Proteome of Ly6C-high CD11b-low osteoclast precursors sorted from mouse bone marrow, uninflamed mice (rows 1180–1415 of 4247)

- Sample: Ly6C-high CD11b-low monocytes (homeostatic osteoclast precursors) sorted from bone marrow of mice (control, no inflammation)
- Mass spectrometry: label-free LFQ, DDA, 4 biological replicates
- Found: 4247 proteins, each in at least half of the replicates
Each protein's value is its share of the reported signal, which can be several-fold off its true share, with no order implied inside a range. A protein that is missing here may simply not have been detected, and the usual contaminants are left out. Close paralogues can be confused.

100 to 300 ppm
- Abcd1 – ATP-binding cassette sub-family D member 1
- Actl6a – Actin-like protein 6A
- Adam10 – Disintegrin and metalloproteinase domain-containing protein 10
- Aimp1 – Aminoacyl tRNA synthase complex-interacting multifunctional protein 1
- Aimp2 – Aminoacyl tRNA synthase complex-interacting multifunctional protein 2
- Anp32e – Acidic leucine-rich nuclear phosphoprotein 32 family member E
- Arhgef6 – Rho guanine nucleotide exchange factor 6
- Atp6v1g1 – V-type proton ATPase subunit G 1
- Casp8 – Caspase-8
- Cfp – Properdin
- Cope – Coatomer subunit epsilon
- Csnk2b – Casein kinase II subunit beta
- Ctbp1 – C-terminal-binding protein 1
- Ctnnbl1 – Beta-catenin-like protein 1
- Cul1 – Cullin-1
- Ddi2 – Protein DDI1 homolog 2
- Ddx39a – ATP-dependent RNA helicase DDX39A
- Ddx42 – ATP-dependent RNA helicase DDX42
- Dync1i2 – Cytoplasmic dynein 1 intermediate chain 2
- Evl – Ena/VASP-like protein
- Gatad2a – Transcriptional repressor p66 alpha
- Gbp3 – Guanylate-binding protein 3
- Gtf2i – General transcription factor II-I
- Hnrnph2 – Heterogeneous nuclear ribonucleoprotein H2
- Hp – Haptoglobin
- Lims1 – LIM and senescent cell antigen-like-containing domain protein 1
- Mapkapk3 – MAP kinase-activated protein kinase 3
- Naa50 – N-alpha-acetyltransferase 50
- Ncbp1 – Nuclear cap-binding protein subunit 1
- Nifk – MKI67 FHA domain-interacting nucleolar phosphoprotein
- Nomo1 – BOS complex subunit NOMO1
- Nup133 – Nuclear pore complex protein Nup133
- Pgm2 – Phosphopentomutase
- Pgp – Glycerol-3-phosphate phosphatase
- Picalm – Phosphatidylinositol-binding clathrin assembly protein
- Pitrm1 – Presequence protease, mitochondrial
- Ppp3ca – Protein phosphatase 3 catalytic subunit alpha
- Ppp6c – Serine/threonine-protein phosphatase 6 catalytic subunit
- Ppp6r1 – Serine/threonine-protein phosphatase 6 regulatory subunit 1
- Pram1 – PML-RARA-regulated adapter molecule 1
- Prim2 – DNA primase large subunit
- Prps1l1 – ribose-phosphate diphosphokinase
- Psmb9 – Proteasome subunit beta type-9
- Rab44 – Ras-related protein Rab-44
- Rbm8a – RNA-binding protein 8A
- Rfc4 – Replication factor C subunit 4
- Rufy1 – RUN and FYVE domain-containing protein 1
- Sacm1l – Phosphatidylinositol-3-phosphatase SAC1
- Scfd1 – Sec1 family domain-containing protein 1
- Selenbp1/Selenbp2 – Methanethiol oxidase
- Sf3a2 – Splicing factor 3A subunit 2
- Soat1 – Sterol O-acyltransferase 1
- Supv3l1 – ATP-dependent RNA helicase SUPV3L1, mitochondrial
- Tm9sf2 – Transmembrane 9 superfamily member 2
- Trex1 – Three-prime repair exonuclease 1
- Trir – Telomerase RNA component interacting RNase
- Uchl5 – Ubiquitin carboxyl-terminal hydrolase isozyme L5
- Uqcrfs1 – Cytochrome b-c1 complex subunit Rieske, mitochondrial

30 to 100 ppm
- Adprh – ADP-ribosylhydrolase ARH1
- Adrm1 – Proteasomal ubiquitin receptor ADRM1
- Afg2a – ATPase family gene 2 protein homolog A
- Aip – AH receptor-interacting protein
- Akr1b10 – aldose reductase
- Aldh18a1 – Delta-1-pyrroline-5-carboxylate synthase
- Ankfy1 – Rabankyrin-5
- Ap1g1 – AP-1 complex subunit gamma-1
- Ap2a1 – AP-2 complex subunit alpha-1
- Apaf1 – Apoptotic protease-activating factor 1
- Arf4 – ADP-ribosylation factor 4
- Arsb – Arylsulfatase B
- Asah1 – Acid ceramidase
- Aspscr1 – Tether containing UBX domain for GLUT4
- Atg7 – Ubiquitin-like modifier-activating enzyme ATG7
- Atp1a3 – Sodium/potassium-transporting ATPase subunit alpha-3
- Atp2b1 – Plasma membrane calcium-transporting ATPase 1
- Bid – BH3-interacting domain death agonist
- Btk – Tyrosine-protein kinase BTK
- Bud31 – Protein BUD31 homolog
- Cab39 – Calcium-binding protein 39
- Capns1 – Calpain small subunit 1
- Casp1 – Caspase-1
- Ccdc124 – Coiled-coil domain-containing protein 124
- Cdk2 – Cyclin-dependent kinase 2
- Cebpb – CCAAT/enhancer-binding protein beta
- Copg2 – Coatomer subunit gamma-2
- Cops2 – COP9 signalosome complex subunit 2
- Cops4 – COP9 signalosome complex subunit 4
- Cox6a1 – Cytochrome c oxidase subunit 6A1, mitochondrial
- Cryl1 – Lambda-crystallin homolog
- Ctps1 – CTP synthase 1
- Cul4b – Cullin-4B
- Cyb5b – Cytochrome b5 type B
- Cyb5r3 – NADH-cytochrome b5 reductase 3
- Ddx23 – Probable ATP-dependent RNA helicase DDX23
- Dera – Deoxyribose-phosphate aldolase
- Dhfr – Dihydrofolate reductase
- Dnaja2 – DnaJ homolog subfamily A member 2
- Dnajc10 – DnaJ homolog subfamily C member 10
- Dnajc3 – DnaJ homolog subfamily C member 3
- Dnajc9 – DnaJ homolog subfamily C member 9
- Dock11 – Dedicator of cytokinesis protein 11
- Drg2 – Developmentally-regulated GTP-binding protein 2
- Dync1li1 – Cytoplasmic dynein 1 light intermediate chain 1
- Eci1 – Enoyl-CoA delta isomerase 1, mitochondrial
- Eif3m – Eukaryotic translation initiation factor 3 subunit M
- Elac2 – Zinc phosphodiesterase ELAC protein 2
- Eloc – Elongin-C
- Epb41l2 – Band 4.1-like protein 2
- Esyt2 – Extended synaptotagmin-2
- Etfdh – Electron transfer flavoprotein-ubiquinone oxidoreductase, mitochondrial
- Fkbp15 – FK506-binding protein 15
- Gapvd1 – GTPase-activating protein and VPS9 domain-containing protein 1
- Git1 – ARF GTPase-activating protein GIT1
- Glipr2 – Golgi-associated plant pathogenesis-related protein 1
- Gls – Glutaminase kidney isoform, mitochondrial
- Glyr1 – Cytokine-like nuclear factor N-PAC
- Gm20425
- Gorasp2 – Golgi reassembly-stacking protein 2
- Grpel1 – GrpE protein homolog 1, mitochondrial
- Gtpbp1 – GTP-binding protein 1
- Gyg1 – Glycogenin-1
- H1-0 – Histone H1.0
- Hat1 – Histone acetyltransferase type B catalytic subunit
- Hck – Tyrosine-protein kinase HCK
- Hibch – 3-hydroxyisobutyryl-CoA hydrolase, mitochondrial
- Hmgcl – Hydroxymethylglutaryl-CoA lyase, mitochondrial
- Hmox2 – Heme oxygenase 2
- Hpcal1 – Hippocalcin-like protein 1
- Idh3g – Isocitrate dehydrogenase [NAD] subunit gamma 1, mitochondrial
- Ikzf1 – DNA-binding protein Ikaros
- Ipo9 – Importin-9
- Irf5 – Interferon regulatory factor 5
- Ivd – Isovaleryl-CoA dehydrogenase, mitochondrial
- Jpt1 – Jupiter microtubule associated homolog 1
- Kif15 – Kinesin-like protein KIF15
- Ldhb – L-lactate dehydrogenase B chain
- Lrp1 – Prolow-density lipoprotein receptor-related protein 1
- Lsm4 – U6 snRNA-associated Sm-like protein LSm4
- Luc7l3 – Luc7-like protein 3
- Lyar – Cell growth-regulating nucleolar protein
- Maz – Myc-associated zinc finger protein
- Mcts1 – Malignant T-cell-amplified sequence 1
- Mdc1 – Mediator of DNA damage checkpoint protein 1
- Mia3 – Transport and Golgi organization protein 1 homolog
- Msh2 – DNA mismatch repair protein Msh2
- Mtch2 – Mitochondrial carrier homolog 2
- Naa10 – N-alpha-acetyltransferase 10
- Napa – Alpha-soluble NSF attachment protein
- Nat10 – RNA cytidine acetyltransferase
- Ncaph – Condensin complex subunit 2
- Ncln – BOS complex subunit NCLN
- Ndrg1 – Protein NDRG1
- Ndufa10 – NADH dehydrogenase [ubiquinone] 1 alpha subcomplex subunit 10, mitochondrial
- Ndufb10 – NADH dehydrogenase [ubiquinone] 1 beta subcomplex subunit 10
- Ndufb4 – NADH dehydrogenase [ubiquinone] 1 beta subcomplex subunit 4
- Ndufs2 – NADH dehydrogenase [ubiquinone] iron-sulfur protein 2, mitochondrial
- Nup153 – Nuclear pore complex protein Nup153
- Nup214 – Nuclear pore complex protein Nup214
- Nxf1 – Nuclear RNA export factor 1
- Ogt – UDP-N-acetylglucosamine--peptide N-acetylglucosaminyltransferase 110 kDa subunit
- Osbp – Oxysterol-binding protein 1
- Otub1 – Ubiquitin thioesterase OTUB1
- Pabpc4 – Polyadenylate-binding protein
- Parvg – Gamma-parvin
- Pcyox1 – Prenylcysteine oxidase 1
- Pcyox1l – Prenylcysteine oxidase 1-like
- Pdcd5 – Programmed cell death protein 5
- Pepd – Xaa-Pro dipeptidase
- Pin4 – Peptidyl-prolyl cis-trans isomerase NIMA-interacting 4
- Plod3 – Multifunctional procollagen lysine hydroxylase and glycosyltransferase LH3
- Pola1 – DNA polymerase alpha catalytic subunit
- Ppm1h – Protein phosphatase 1H
- Ppp1r12a – Protein phosphatase 1 regulatory subunit 12A
- Ppp1r21 – Protein phosphatase 1 regulatory subunit 21
- Prkar1a – cAMP-dependent protein kinase type I-alpha regulatory subunit
- Prpf31 – U4/U6 small nuclear ribonucleoprotein Prp31
- Prpf6 – Pre-mRNA-processing factor 6
- Ptpn1 – Tyrosine-protein phosphatase non-receptor type 1
- Pygb – Glycogen phosphorylase, brain form
- Rasa3 – Ras GTPase-activating protein 3
- Rgs10 – Regulator of G-protein signaling 10
- Rif1 – Telomere-associated protein RIF1
- Rin3 – Ras and Rab interactor 3
- Rnaset2b/Rnaset2a – Ribonuclease T2-B
- Rpa3 – Replication protein A 14 kDa subunit
- Rpl22l1 – Ribosomal protein eL22-like 1
- Rprd1b – Regulation of nuclear pre-mRNA domain-containing protein 1B
- Rps6ka3 – Ribosomal protein S6 kinase alpha-3
- Rrm2 – Ribonucleoside-diphosphate reductase subunit M2
- Rtn3 – Reticulon-3
- S100a13 – Protein S100-A13
- Sar1a – Small COPII coat GTPase SAR1A
- Sart1 – U4/U6.U5 tri-snRNP-associated protein 1
- Sart3 – Spliceosome associated factor 3, U4/U6 recycling protein
- Sash3 – SAM and SH3 domain-containing protein 3
- Sbds – Ribosome maturation protein SBDS
- Sec23ip – SEC23-interacting protein
- Sec24b – SEC24 homolog B, COPII coat complex component
- Sec24c – SEC24 homolog C, COPII coat complex component
- Sfr1 – Swi5-dependent recombination DNA repair protein 1 homolog
- Sh3kbp1 – SH3 domain-containing kinase-binding protein 1
- Shmt1 – Serine hydroxymethyltransferase, cytosolic
- Slc25a12 – Electrogenic aspartate/glutamate antiporter SLC25A12, mitochondrial
- Slc25a4 – ADP/ATP translocase 1
- Slc3a2 – Amino acid transporter heavy chain SLC3A2
- Son – Protein SON
- Sp110 – Sp110 nuclear body protein
- Sqor – Sulfide:quinone oxidoreductase, mitochondrial
- Srsf11 – Serine and arginine-rich splicing factor 11
- Srsf4 – Serine/arginine-rich splicing factor 4
- Ssr1 – Translocon-associated protein subunit alpha
- Stam – Signal transducing adapter molecule 1
- Stk38 – Serine/threonine-protein kinase 38
- Stoml2 – Stomatin-like protein 2, mitochondrial
- Suclg2 – Succinate--CoA ligase [GDP-forming] subunit beta, mitochondrial
- Sumo1 – Small ubiquitin-related modifier 1
- Sumo3 – Small ubiquitin-related modifier 3
- Surf4 – Surfeit locus protein 4
- Tap2 – Antigen peptide transporter 2
- Tarbp1 – tRNA (guanosine(18)-2'-O)-methyltransferase TARBP1
- Tcerg1 – Transcription elongation regulator 1
- Tgfbi – Transforming growth factor-beta-induced protein ig-h3
- Themis2 – Protein THEMIS2
- Tmx1 – Thioredoxin-related transmembrane protein 1
- Tnfaip8l2 – Tumor necrosis factor alpha-induced protein 8-like protein 2
- Tomm40 – Mitochondrial import receptor subunit TOM40 homolog
- Tsn – Translin
- Ube2d2 – Ubiquitin-conjugating enzyme E2 D2
- Ube2k – Ubiquitin-conjugating enzyme E2 K
- Uqcrb – Cytochrome b-c1 complex subunit 7
- Uqcrh – Cytochrome b-c1 complex subunit 6, mitochondrial
- Usp33 – Ubiquitin carboxyl-terminal hydrolase 33
- Vapb – Vesicle-associated membrane protein-associated protein B
- Vps4b – Vacuolar protein sorting-associated protein 4B
- Xab2 – Pre-mRNA-splicing factor SYF1
- Zeb2 – Zinc finger E-box-binding homeobox 2